# (thale cress) hypothetical protein (At5g11280) in Arabidopsis thaliana [AT5G11280]

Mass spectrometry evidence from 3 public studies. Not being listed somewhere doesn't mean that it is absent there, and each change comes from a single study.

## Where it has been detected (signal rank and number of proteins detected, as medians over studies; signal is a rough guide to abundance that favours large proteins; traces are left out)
- whole plant  rank 4100 of 8500 (2 studies, 4000 to 4100)
- seed  rank 5300 of 7800 (1 study)

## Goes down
- carbon starvation vs control with carbon, in atg7 knockout, in Arabidopsis thaliana plants: quantified only in atg7 control (n=4)